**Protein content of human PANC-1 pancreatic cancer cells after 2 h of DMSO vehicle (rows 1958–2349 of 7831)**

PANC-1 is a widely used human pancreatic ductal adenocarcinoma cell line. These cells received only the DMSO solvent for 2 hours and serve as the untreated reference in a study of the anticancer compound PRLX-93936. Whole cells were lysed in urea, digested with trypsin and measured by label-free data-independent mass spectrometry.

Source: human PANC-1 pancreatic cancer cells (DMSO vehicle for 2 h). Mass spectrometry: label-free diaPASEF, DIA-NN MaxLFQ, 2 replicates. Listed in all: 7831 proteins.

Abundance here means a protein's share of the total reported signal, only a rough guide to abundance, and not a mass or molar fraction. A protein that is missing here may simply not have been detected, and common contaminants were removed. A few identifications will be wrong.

{"rank": 1958, "gene": "TP53", "abundance (ppm)": 89}
{"rank": 1959, "gene": "PPP1R2", "abundance (ppm)": 89}
{"rank": 1960, "gene": "DDX41", "abundance (ppm)": 88}
{"rank": 1961, "gene": "RAB35", "abundance (ppm)": 88}
{"rank": 1962, "gene": "DCTN4", "abundance (ppm)": 88}
{"rank": 1963, "gene": "SYNE2", "abundance (ppm)": 88}
{"rank": 1964, "gene": "UBL5", "abundance (ppm)": 88}
{"rank": 1965, "gene": "DDX54", "abundance (ppm)": 88}
{"rank": 1966, "gene": "NUP153", "abundance (ppm)": 88}
{"rank": 1967, "gene": "DNAJA3", "abundance (ppm)": 88}
{"rank": 1968, "gene": "BUD23", "abundance (ppm)": 88}
{"rank": 1969, "gene": "RPAP3", "abundance (ppm)": 88}
{"rank": 1970, "gene": "MRPL38", "abundance (ppm)": 88}
{"rank": 1971, "gene": "TACC2", "abundance (ppm)": 88}
{"rank": 1972, "gene": "POGLUT3", "abundance (ppm)": 87}
{"rank": 1973, "gene": "ATP6V1E1", "abundance (ppm)": 87}
{"rank": 1974, "gene": "HERC4", "abundance (ppm)": 87}
{"rank": 1975, "gene": "DCTPP1", "abundance (ppm)": 87}
{"rank": 1976, "gene": "PLRG1", "abundance (ppm)": 87}
{"rank": 1977, "gene": "DRG2", "abundance (ppm)": 87}
{"rank": 1978, "gene": "FAHD1", "abundance (ppm)": 87}
{"rank": 1979, "gene": "FLOT1", "abundance (ppm)": 87}
{"rank": 1980, "gene": "MPDU1", "abundance (ppm)": 87}
{"rank": 1981, "gene": "MRPL9", "abundance (ppm)": 87}
{"rank": 1982, "gene": "EXOSC3", "abundance (ppm)": 87}
{"rank": 1983, "gene": "IGBP1", "abundance (ppm)": 87}
{"rank": 1984, "gene": "RBM10", "abundance (ppm)": 86}
{"rank": 1985, "gene": "SMARCA1", "abundance (ppm)": 86}
{"rank": 1986, "gene": "NSA2", "abundance (ppm)": 86}
{"rank": 1987, "gene": "CMSS1", "abundance (ppm)": 86}
{"rank": 1988, "gene": "TFB2M", "abundance (ppm)": 86}
{"rank": 1989, "gene": "STIM1", "abundance (ppm)": 86}
{"rank": 1990, "gene": "UBE4A", "abundance (ppm)": 86}
{"rank": 1991, "gene": "RANBP3", "abundance (ppm)": 86}
{"rank": 1992, "gene": "TUBB1", "abundance (ppm)": 86}
{"rank": 1993, "gene": "DHX36", "abundance (ppm)": 86}
{"rank": 1994, "gene": "FDXR", "abundance (ppm)": 85}
{"rank": 1995, "gene": "STUB1", "abundance (ppm)": 85}
{"rank": 1996, "gene": "DECR2", "abundance (ppm)": 85}
{"rank": 1997, "gene": "MID2", "abundance (ppm)": 85}
{"rank": 1998, "gene": "CUL1", "abundance (ppm)": 85}
{"rank": 1999, "gene": "UBR5", "abundance (ppm)": 85}
{"rank": 2000, "gene": "SCAMP4", "abundance (ppm)": 85}
{"rank": 2001, "gene": "UTP4", "abundance (ppm)": 85}
{"rank": 2002, "gene": "TSSC4", "abundance (ppm)": 85}
{"rank": 2003, "gene": "GBE1", "abundance (ppm)": 85}
{"rank": 2004, "gene": "PRKAA1", "abundance (ppm)": 85}
{"rank": 2005, "gene": "SMCHD1", "abundance (ppm)": 85}
{"rank": 2006, "gene": "CEP43", "abundance (ppm)": 85}
{"rank": 2007, "gene": "CD2BP2", "abundance (ppm)": 85}
{"rank": 2008, "gene": "MRPL51", "abundance (ppm)": 85}
{"rank": 2009, "gene": "PRPF3", "abundance (ppm)": 85}
{"rank": 2010, "gene": "FIP1L1", "abundance (ppm)": 85}
{"rank": 2011, "gene": "MOGS", "abundance (ppm)": 85}
{"rank": 2012, "gene": "CIAO2B", "abundance (ppm)": 84}
{"rank": 2013, "gene": "MSH2", "abundance (ppm)": 84}
{"rank": 2014, "gene": "CDCA5", "abundance (ppm)": 84}
{"rank": 2015, "gene": "DNTTIP2", "abundance (ppm)": 84}
{"rank": 2016, "gene": "PPAN", "abundance (ppm)": 84}
{"rank": 2017, "gene": "RBM12", "abundance (ppm)": 84}
{"rank": 2018, "gene": "ATL2", "abundance (ppm)": 84}
{"rank": 2019, "gene": "DYNC1LI2", "abundance (ppm)": 84}
{"rank": 2020, "gene": "HMGA1", "abundance (ppm)": 84}
{"rank": 2021, "gene": "SNUPN", "abundance (ppm)": 84}
{"rank": 2022, "gene": "IKBIP", "abundance (ppm)": 84}
{"rank": 2023, "gene": "AAMDC", "abundance (ppm)": 84}
{"rank": 2024, "gene": "SLK", "abundance (ppm)": 84}
{"rank": 2025, "gene": "UTP18", "abundance (ppm)": 84}
{"rank": 2026, "gene": "RAB5B", "abundance (ppm)": 84}
{"rank": 2027, "gene": "MTCH1", "abundance (ppm)": 84}
{"rank": 2028, "gene": "ATP6V1C1", "abundance (ppm)": 84}
{"rank": 2029, "gene": "CEPT1", "abundance (ppm)": 83}
{"rank": 2030, "gene": "UBE2L3", "abundance (ppm)": 83}
{"rank": 2031, "gene": "GABARAP", "abundance (ppm)": 83}
{"rank": 2032, "gene": "PSPH", "abundance (ppm)": 83}
{"rank": 2033, "gene": "DNAJC7", "abundance (ppm)": 83}
{"rank": 2034, "gene": "SLC30A1", "abundance (ppm)": 83}
{"rank": 2035, "gene": "BACC1", "abundance (ppm)": 83}
{"rank": 2036, "gene": "TMEM41B", "abundance (ppm)": 83}
{"rank": 2037, "gene": "SPDL1", "abundance (ppm)": 83}
{"rank": 2038, "gene": "NDUFB3", "abundance (ppm)": 83}
{"rank": 2039, "gene": "PPP1R8", "abundance (ppm)": 83}
{"rank": 2040, "gene": "PTDSS2", "abundance (ppm)": 83}
{"rank": 2041, "gene": "PRNP", "abundance (ppm)": 83}
{"rank": 2042, "gene": "SDF2", "abundance (ppm)": 83}
{"rank": 2043, "gene": "GALNT7", "abundance (ppm)": 83}
{"rank": 2044, "gene": "MRPL4", "abundance (ppm)": 83}
{"rank": 2045, "gene": "BMS1", "abundance (ppm)": 83}
{"rank": 2046, "gene": "TNFAIP2", "abundance (ppm)": 83}
{"rank": 2047, "gene": "GM2A", "abundance (ppm)": 83}
{"rank": 2048, "gene": "TRIR", "abundance (ppm)": 82}
{"rank": 2049, "gene": "ATXN2", "abundance (ppm)": 82}
{"rank": 2050, "gene": "PPAT", "abundance (ppm)": 82}
{"rank": 2051, "gene": "NCOR2", "abundance (ppm)": 82}
{"rank": 2052, "gene": "WDR36", "abundance (ppm)": 82}
{"rank": 2053, "gene": "NUP107", "abundance (ppm)": 82}
{"rank": 2054, "gene": "GADD45GIP1", "abundance (ppm)": 82}
{"rank": 2055, "gene": "AK1", "abundance (ppm)": 82}
{"rank": 2056, "gene": "CDK11B", "abundance (ppm)": 82}
{"rank": 2057, "gene": "IWS1", "abundance (ppm)": 82}
{"rank": 2058, "gene": "CHP1", "abundance (ppm)": 82}
{"rank": 2059, "gene": "SAMM50", "abundance (ppm)": 82}
{"rank": 2060, "gene": "EPS15", "abundance (ppm)": 82}
{"rank": 2061, "gene": "NENF", "abundance (ppm)": 82}
{"rank": 2062, "gene": "ZFR", "abundance (ppm)": 82}
{"rank": 2063, "gene": "NIP7", "abundance (ppm)": 81}
{"rank": 2064, "gene": "SKIC8", "abundance (ppm)": 81}
{"rank": 2065, "gene": "PREB", "abundance (ppm)": 81}
{"rank": 2066, "gene": "MRPL27", "abundance (ppm)": 81}
{"rank": 2067, "gene": "TMEM230", "abundance (ppm)": 81}
{"rank": 2068, "gene": "LSM14A", "abundance (ppm)": 81}
{"rank": 2069, "gene": "NRDC", "abundance (ppm)": 81}
{"rank": 2070, "gene": "ZNF593", "abundance (ppm)": 81}
{"rank": 2071, "gene": "TMCO1", "abundance (ppm)": 81}
{"rank": 2072, "gene": "UCHL5", "abundance (ppm)": 81}
{"rank": 2073, "gene": "POLDIP3", "abundance (ppm)": 81}
{"rank": 2074, "gene": "EPHX1", "abundance (ppm)": 81}
{"rank": 2075, "gene": "SCAMP2", "abundance (ppm)": 81}
{"rank": 2076, "gene": "PPP1R13L", "abundance (ppm)": 81}
{"rank": 2077, "gene": "DHX30", "abundance (ppm)": 81}
{"rank": 2078, "gene": "IFIT1", "abundance (ppm)": 81}
{"rank": 2079, "gene": "TMA7", "abundance (ppm)": 81}
{"rank": 2080, "gene": "C12orf57", "abundance (ppm)": 80}
{"rank": 2081, "gene": "CENPV", "abundance (ppm)": 80}
{"rank": 2082, "gene": "AP3B1", "abundance (ppm)": 80}
{"rank": 2083, "gene": "INTS3", "abundance (ppm)": 80}
{"rank": 2084, "gene": "DIABLO", "abundance (ppm)": 80}
{"rank": 2085, "gene": "CTNNA2", "abundance (ppm)": 80}
{"rank": 2086, "gene": "WASHC2A", "abundance (ppm)": 80}
{"rank": 2087, "gene": "ATP1B3", "abundance (ppm)": 80}
{"rank": 2088, "gene": "IMP4", "abundance (ppm)": 80}
{"rank": 2089, "gene": "CTSC", "abundance (ppm)": 80}
{"rank": 2090, "gene": "PRRC2A", "abundance (ppm)": 79}
{"rank": 2091, "gene": "RAB13", "abundance (ppm)": 79}
{"rank": 2092, "gene": "SLC35A4", "abundance (ppm)": 79}
{"rank": 2093, "gene": "PUS1", "abundance (ppm)": 79}
{"rank": 2094, "gene": "ZCCHC8", "abundance (ppm)": 79}
{"rank": 2095, "gene": "CLPP", "abundance (ppm)": 79}
{"rank": 2096, "gene": "NDUFAB1", "abundance (ppm)": 79}
{"rank": 2097, "gene": "KANK2", "abundance (ppm)": 79}
{"rank": 2098, "gene": "ARHGEF1", "abundance (ppm)": 79}
{"rank": 2099, "gene": "MRPS9", "abundance (ppm)": 79}
{"rank": 2100, "gene": "RBM17", "abundance (ppm)": 79}
{"rank": 2101, "gene": "PRMT3", "abundance (ppm)": 79}
{"rank": 2102, "gene": "UBLCP1", "abundance (ppm)": 78}
{"rank": 2103, "gene": "PAPSS1", "abundance (ppm)": 78}
{"rank": 2104, "gene": "POLR2A", "abundance (ppm)": 78}
{"rank": 2105, "gene": "BPNT1", "abundance (ppm)": 78}
{"rank": 2106, "gene": "LMAN2", "abundance (ppm)": 78}
{"rank": 2107, "gene": "BAZ1B", "abundance (ppm)": 78}
{"rank": 2108, "gene": "MRPS21", "abundance (ppm)": 78}
{"rank": 2109, "gene": "YARS2", "abundance (ppm)": 78}
{"rank": 2110, "gene": "EDC4", "abundance (ppm)": 78}
{"rank": 2111, "gene": "THOC6", "abundance (ppm)": 78}
{"rank": 2112, "gene": "POLDIP2", "abundance (ppm)": 78}
{"rank": 2113, "gene": "CA8", "abundance (ppm)": 78}
{"rank": 2114, "gene": "AP2A1", "abundance (ppm)": 78}
{"rank": 2115, "gene": "NDUFA2", "abundance (ppm)": 78}
{"rank": 2116, "gene": "NOC2L", "abundance (ppm)": 78}
{"rank": 2117, "gene": "MEMO1", "abundance (ppm)": 78}
{"rank": 2118, "gene": "CLPX", "abundance (ppm)": 78}
{"rank": 2119, "gene": "EFHD2", "abundance (ppm)": 78}
{"rank": 2120, "gene": "NUDCD1", "abundance (ppm)": 78}
{"rank": 2121, "gene": "MAPK14", "abundance (ppm)": 78}
{"rank": 2122, "gene": "NMD3", "abundance (ppm)": 77}
{"rank": 2123, "gene": "RAVER1", "abundance (ppm)": 77}
{"rank": 2124, "gene": "WASF2", "abundance (ppm)": 77}
{"rank": 2125, "gene": "MECP2", "abundance (ppm)": 77}
{"rank": 2126, "gene": "DNMT1", "abundance (ppm)": 77}
{"rank": 2127, "gene": "ROCK2", "abundance (ppm)": 77}
{"rank": 2128, "gene": "DNPEP", "abundance (ppm)": 77}
{"rank": 2129, "gene": "GRWD1", "abundance (ppm)": 77}
{"rank": 2130, "gene": "SNAP29", "abundance (ppm)": 77}
{"rank": 2131, "gene": "ERAP1", "abundance (ppm)": 77}
{"rank": 2132, "gene": "CIAO1", "abundance (ppm)": 77}
{"rank": 2133, "gene": "RACGAP1", "abundance (ppm)": 77}
{"rank": 2134, "gene": "DYNLL2", "abundance (ppm)": 77}
{"rank": 2135, "gene": "MRPL45", "abundance (ppm)": 77}
{"rank": 2136, "gene": "PHAX", "abundance (ppm)": 77}
{"rank": 2137, "gene": "NUP43", "abundance (ppm)": 77}
{"rank": 2138, "gene": "NCAPH", "abundance (ppm)": 77}
{"rank": 2139, "gene": "TBCE", "abundance (ppm)": 76}
{"rank": 2140, "gene": "ARHGEF2", "abundance (ppm)": 76}
{"rank": 2141, "gene": "YKT6", "abundance (ppm)": 76}
{"rank": 2142, "gene": "NRBP1", "abundance (ppm)": 76}
{"rank": 2143, "gene": "ARRB1", "abundance (ppm)": 76}
{"rank": 2144, "gene": "DNPH1", "abundance (ppm)": 76}
{"rank": 2145, "gene": "VTI1A", "abundance (ppm)": 76}
{"rank": 2146, "gene": "FAM120B", "abundance (ppm)": 76}
{"rank": 2147, "gene": "ALDH7A1", "abundance (ppm)": 76}
{"rank": 2148, "gene": "PARN", "abundance (ppm)": 76}
{"rank": 2149, "gene": "KPNA1", "abundance (ppm)": 76}
{"rank": 2150, "gene": "LENG8", "abundance (ppm)": 75}
{"rank": 2151, "gene": "FAM114A1", "abundance (ppm)": 75}
{"rank": 2152, "gene": "COA3", "abundance (ppm)": 75}
{"rank": 2153, "gene": "OGFR", "abundance (ppm)": 75}
{"rank": 2154, "gene": "DERL1", "abundance (ppm)": 75}
{"rank": 2155, "gene": "LYPLA2", "abundance (ppm)": 75}
{"rank": 2156, "gene": "NUP155", "abundance (ppm)": 75}
{"rank": 2157, "gene": "MXRA8", "abundance (ppm)": 75}
{"rank": 2158, "gene": "USP10", "abundance (ppm)": 75}
{"rank": 2159, "gene": "CNP", "abundance (ppm)": 75}
{"rank": 2160, "gene": "MRPS25", "abundance (ppm)": 75}
{"rank": 2161, "gene": "PRCP", "abundance (ppm)": 75}
{"rank": 2162, "gene": "TTK", "abundance (ppm)": 75}
{"rank": 2163, "gene": "PTK7", "abundance (ppm)": 75}
{"rank": 2164, "gene": "MAP1LC3B2", "abundance (ppm)": 75}
{"rank": 2165, "gene": "SPAG1", "abundance (ppm)": 75}
{"rank": 2166, "gene": "COA6", "abundance (ppm)": 75}
{"rank": 2167, "gene": "HIGD2A", "abundance (ppm)": 74}
{"rank": 2168, "gene": "SCCPDH", "abundance (ppm)": 74}
{"rank": 2169, "gene": "EXOC4", "abundance (ppm)": 74}
{"rank": 2170, "gene": "PRXL2A", "abundance (ppm)": 74}
{"rank": 2171, "gene": "CCDC93", "abundance (ppm)": 74}
{"rank": 2172, "gene": "NCBP1", "abundance (ppm)": 74}
{"rank": 2173, "gene": "MCFD2", "abundance (ppm)": 74}
{"rank": 2174, "gene": "MT-CO2", "abundance (ppm)": 74}
{"rank": 2175, "gene": "CTR9", "abundance (ppm)": 74}
{"rank": 2176, "gene": "UBE4B", "abundance (ppm)": 74}
{"rank": 2177, "gene": "FTL", "abundance (ppm)": 74}
{"rank": 2178, "gene": "HECTD1", "abundance (ppm)": 74}
{"rank": 2179, "gene": "UFL1", "abundance (ppm)": 74}
{"rank": 2180, "gene": "MINPP1", "abundance (ppm)": 74}
{"rank": 2181, "gene": "PDE12", "abundance (ppm)": 74}
{"rank": 2182, "gene": "IDH3G", "abundance (ppm)": 74}
{"rank": 2183, "gene": "NUP50", "abundance (ppm)": 74}
{"rank": 2184, "gene": "MRPL3", "abundance (ppm)": 74}
{"rank": 2185, "gene": "EIF2B4", "abundance (ppm)": 74}
{"rank": 2186, "gene": "GBF1", "abundance (ppm)": 74}
{"rank": 2187, "gene": "SORD", "abundance (ppm)": 74}
{"rank": 2188, "gene": "MSH6", "abundance (ppm)": 74}
{"rank": 2189, "gene": "PSMF1", "abundance (ppm)": 74}
{"rank": 2190, "gene": "MAGED2", "abundance (ppm)": 74}
{"rank": 2191, "gene": "SRPK1", "abundance (ppm)": 74}
{"rank": 2192, "gene": "CDK6", "abundance (ppm)": 74}
{"rank": 2193, "gene": "PKN2", "abundance (ppm)": 74}
{"rank": 2194, "gene": "EXOC2", "abundance (ppm)": 74}
{"rank": 2195, "gene": "AGK", "abundance (ppm)": 74}
{"rank": 2196, "gene": "UBXN6", "abundance (ppm)": 73}
{"rank": 2197, "gene": "TMEM205", "abundance (ppm)": 73}
{"rank": 2198, "gene": "GOLGA2", "abundance (ppm)": 73}
{"rank": 2199, "gene": "UBE2O", "abundance (ppm)": 73}
{"rank": 2200, "gene": "BIN1", "abundance (ppm)": 73}
{"rank": 2201, "gene": "AURKA", "abundance (ppm)": 73}
{"rank": 2202, "gene": "THOC1", "abundance (ppm)": 73}
{"rank": 2203, "gene": "MICAL2", "abundance (ppm)": 73}
{"rank": 2204, "gene": "MCRIP1", "abundance (ppm)": 73}
{"rank": 2205, "gene": "ERAL1", "abundance (ppm)": 73}
{"rank": 2206, "gene": "STAM", "abundance (ppm)": 73}
{"rank": 2207, "gene": "STAM2", "abundance (ppm)": 73}
{"rank": 2208, "gene": "ABR", "abundance (ppm)": 73}
{"rank": 2209, "gene": "PRKAR1B", "abundance (ppm)": 73}
{"rank": 2210, "gene": "TBRG4", "abundance (ppm)": 73}
{"rank": 2211, "gene": "GPX8", "abundance (ppm)": 73}
{"rank": 2212, "gene": "JMJD6", "abundance (ppm)": 73}
{"rank": 2213, "gene": "CAVIN3", "abundance (ppm)": 73}
{"rank": 2214, "gene": "PSMB8", "abundance (ppm)": 73}
{"rank": 2215, "gene": "MRPL28", "abundance (ppm)": 73}
{"rank": 2216, "gene": "GOLPH3", "abundance (ppm)": 73}
{"rank": 2217, "gene": "PRRC2C", "abundance (ppm)": 73}
{"rank": 2218, "gene": "DDRGK1", "abundance (ppm)": 73}
{"rank": 2219, "gene": "ACOT2", "abundance (ppm)": 73}
{"rank": 2220, "gene": "RARS2", "abundance (ppm)": 72}
{"rank": 2221, "gene": "FOXC2", "abundance (ppm)": 72}
{"rank": 2222, "gene": "RPP30", "abundance (ppm)": 72}
{"rank": 2223, "gene": "PNO1", "abundance (ppm)": 72}
{"rank": 2224, "gene": "UBL4A", "abundance (ppm)": 72}
{"rank": 2225, "gene": "PPP1R10", "abundance (ppm)": 72}
{"rank": 2226, "gene": "LIG3", "abundance (ppm)": 72}
{"rank": 2227, "gene": "ROMO1", "abundance (ppm)": 72}
{"rank": 2228, "gene": "MICOS13", "abundance (ppm)": 72}
{"rank": 2229, "gene": "DCAF13", "abundance (ppm)": 72}
{"rank": 2230, "gene": "RNMT", "abundance (ppm)": 72}
{"rank": 2231, "gene": "TMED8", "abundance (ppm)": 72}
{"rank": 2232, "gene": "CCDC137", "abundance (ppm)": 72}
{"rank": 2233, "gene": "Q6ZSR9", "abundance (ppm)": 72}
{"rank": 2234, "gene": "CDC73", "abundance (ppm)": 72}
{"rank": 2235, "gene": "MRPL58", "abundance (ppm)": 72}
{"rank": 2236, "gene": "HACD3", "abundance (ppm)": 72}
{"rank": 2237, "gene": "UNC5C", "abundance (ppm)": 72}
{"rank": 2238, "gene": "NUP88", "abundance (ppm)": 72}
{"rank": 2239, "gene": "LPP", "abundance (ppm)": 72}
{"rank": 2240, "gene": "CCS", "abundance (ppm)": 72}
{"rank": 2241, "gene": "CEBPZ", "abundance (ppm)": 72}
{"rank": 2242, "gene": "PPP4R1", "abundance (ppm)": 72}
{"rank": 2243, "gene": "CLUH", "abundance (ppm)": 72}
{"rank": 2244, "gene": "SART3", "abundance (ppm)": 72}
{"rank": 2245, "gene": "RAB18", "abundance (ppm)": 72}
{"rank": 2246, "gene": "OSTC", "abundance (ppm)": 72}
{"rank": 2247, "gene": "PMPCA", "abundance (ppm)": 71}
{"rank": 2248, "gene": "AFG3L2", "abundance (ppm)": 71}
{"rank": 2249, "gene": "FADD", "abundance (ppm)": 71}
{"rank": 2250, "gene": "SCFD1", "abundance (ppm)": 71}
{"rank": 2251, "gene": "F11R", "abundance (ppm)": 71}
{"rank": 2252, "gene": "MYH10", "abundance (ppm)": 71}
{"rank": 2253, "gene": "SEC23A", "abundance (ppm)": 71}
{"rank": 2254, "gene": "BYSL", "abundance (ppm)": 71}
{"rank": 2255, "gene": "SEMA4B", "abundance (ppm)": 71}
{"rank": 2256, "gene": "ATP5MJ", "abundance (ppm)": 71}
{"rank": 2257, "gene": "PTBP3", "abundance (ppm)": 71}
{"rank": 2258, "gene": "POLR2E", "abundance (ppm)": 71}
{"rank": 2259, "gene": "APOO", "abundance (ppm)": 71}
{"rank": 2260, "gene": "LSG1", "abundance (ppm)": 71}
{"rank": 2261, "gene": "PSMG3", "abundance (ppm)": 71}
{"rank": 2262, "gene": "MRPL30", "abundance (ppm)": 71}
{"rank": 2263, "gene": "PSMG2", "abundance (ppm)": 71}
{"rank": 2264, "gene": "ILKAP", "abundance (ppm)": 71}
{"rank": 2265, "gene": "ENO2", "abundance (ppm)": 71}
{"rank": 2266, "gene": "DEGS1", "abundance (ppm)": 71}
{"rank": 2267, "gene": "HS2ST1", "abundance (ppm)": 71}
{"rank": 2268, "gene": "CLPB", "abundance (ppm)": 70}
{"rank": 2269, "gene": "UBA3", "abundance (ppm)": 70}
{"rank": 2270, "gene": "LIMK2", "abundance (ppm)": 70}
{"rank": 2271, "gene": "MRPL44", "abundance (ppm)": 70}
{"rank": 2272, "gene": "USP42", "abundance (ppm)": 70}
{"rank": 2273, "gene": "UQCC3", "abundance (ppm)": 70}
{"rank": 2274, "gene": "NDUFS4", "abundance (ppm)": 70}
{"rank": 2275, "gene": "SNX1", "abundance (ppm)": 70}
{"rank": 2276, "gene": "PDXDC1", "abundance (ppm)": 70}
{"rank": 2277, "gene": "PSIP1", "abundance (ppm)": 70}
{"rank": 2278, "gene": "SERPINE1", "abundance (ppm)": 70}
{"rank": 2279, "gene": "POLR1E", "abundance (ppm)": 70}
{"rank": 2280, "gene": "GOPC", "abundance (ppm)": 70}
{"rank": 2281, "gene": "DNAJC3", "abundance (ppm)": 70}
{"rank": 2282, "gene": "AATF", "abundance (ppm)": 70}
{"rank": 2283, "gene": "CLASP1", "abundance (ppm)": 70}
{"rank": 2284, "gene": "GGA2", "abundance (ppm)": 70}
{"rank": 2285, "gene": "SPRY4", "abundance (ppm)": 69}
{"rank": 2286, "gene": "POLR2C", "abundance (ppm)": 69}
{"rank": 2287, "gene": "MESD", "abundance (ppm)": 69}
{"rank": 2288, "gene": "NCAPD2", "abundance (ppm)": 69}
{"rank": 2289, "gene": "TNPO3", "abundance (ppm)": 69}
{"rank": 2290, "gene": "GLYR1", "abundance (ppm)": 69}
{"rank": 2291, "gene": "PANX1", "abundance (ppm)": 69}
{"rank": 2292, "gene": "RBM25", "abundance (ppm)": 69}
{"rank": 2293, "gene": "RHOT2", "abundance (ppm)": 69}
{"rank": 2294, "gene": "TM9SF3", "abundance (ppm)": 69}
{"rank": 2295, "gene": "EPN1", "abundance (ppm)": 69}
{"rank": 2296, "gene": "RUFY1", "abundance (ppm)": 69}
{"rank": 2297, "gene": "NOSIP", "abundance (ppm)": 69}
{"rank": 2298, "gene": "NCKAP1", "abundance (ppm)": 69}
{"rank": 2299, "gene": "KIF1A", "abundance (ppm)": 69}
{"rank": 2300, "gene": "RC3H1", "abundance (ppm)": 69}
{"rank": 2301, "gene": "NHERF2", "abundance (ppm)": 69}
{"rank": 2302, "gene": "ECI2", "abundance (ppm)": 69}
{"rank": 2303, "gene": "AFDN", "abundance (ppm)": 69}
{"rank": 2304, "gene": "KIFC1", "abundance (ppm)": 69}
{"rank": 2305, "gene": "LIN7C", "abundance (ppm)": 69}
{"rank": 2306, "gene": "NOL11", "abundance (ppm)": 69}
{"rank": 2307, "gene": "EEFSEC", "abundance (ppm)": 68}
{"rank": 2308, "gene": "NXF1", "abundance (ppm)": 68}
{"rank": 2309, "gene": "NUP85", "abundance (ppm)": 68}
{"rank": 2310, "gene": "MRPL22", "abundance (ppm)": 68}
{"rank": 2311, "gene": "DARS2", "abundance (ppm)": 68}
{"rank": 2312, "gene": "ZNHIT2", "abundance (ppm)": 68}
{"rank": 2313, "gene": "KDM2A", "abundance (ppm)": 68}
{"rank": 2314, "gene": "PLOD1", "abundance (ppm)": 68}
{"rank": 2315, "gene": "EMC6", "abundance (ppm)": 68}
{"rank": 2316, "gene": "SELENOF", "abundance (ppm)": 68}
{"rank": 2317, "gene": "STAMBP", "abundance (ppm)": 68}
{"rank": 2318, "gene": "SMARCD2", "abundance (ppm)": 68}
{"rank": 2319, "gene": "GPD2", "abundance (ppm)": 68}
{"rank": 2320, "gene": "TSPO", "abundance (ppm)": 68}
{"rank": 2321, "gene": "MRPL37", "abundance (ppm)": 68}
{"rank": 2322, "gene": "GOSR1", "abundance (ppm)": 68}
{"rank": 2323, "gene": "RTN3", "abundance (ppm)": 68}
{"rank": 2324, "gene": "WDR44", "abundance (ppm)": 68}
{"rank": 2325, "gene": "CLCN2", "abundance (ppm)": 68}
{"rank": 2326, "gene": "DERPC", "abundance (ppm)": 68}
{"rank": 2327, "gene": "OXCT1", "abundance (ppm)": 68}
{"rank": 2328, "gene": "MNAT1", "abundance (ppm)": 68}
{"rank": 2329, "gene": "SNRPB2", "abundance (ppm)": 68}
{"rank": 2330, "gene": "AP2S1", "abundance (ppm)": 68}
{"rank": 2331, "gene": "DYNLT3", "abundance (ppm)": 67}
{"rank": 2332, "gene": "METTL1", "abundance (ppm)": 67}
{"rank": 2333, "gene": "HMCES", "abundance (ppm)": 67}
{"rank": 2334, "gene": "EXOSC8", "abundance (ppm)": 67}
{"rank": 2335, "gene": "DNAJC2", "abundance (ppm)": 67}
{"rank": 2336, "gene": "MTX1", "abundance (ppm)": 67}
{"rank": 2337, "gene": "ALDH3A2", "abundance (ppm)": 67}
{"rank": 2338, "gene": "RRP1B", "abundance (ppm)": 67}
{"rank": 2339, "gene": "FAM114A2", "abundance (ppm)": 67}
{"rank": 2340, "gene": "MTCL1", "abundance (ppm)": 67}
{"rank": 2341, "gene": "NUDCD3", "abundance (ppm)": 67}
{"rank": 2342, "gene": "MYADM", "abundance (ppm)": 67}
{"rank": 2343, "gene": "MMS19", "abundance (ppm)": 67}
{"rank": 2344, "gene": "ATP6V1B2", "abundance (ppm)": 67}
{"rank": 2345, "gene": "VAMP2", "abundance (ppm)": 67}
{"rank": 2346, "gene": "SEC14L2", "abundance (ppm)": 67}
{"rank": 2347, "gene": "FKBP5", "abundance (ppm)": 67}
{"rank": 2348, "gene": "RBM22", "abundance (ppm)": 67}
{"rank": 2349, "gene": "SDCBP", "abundance (ppm)": 67}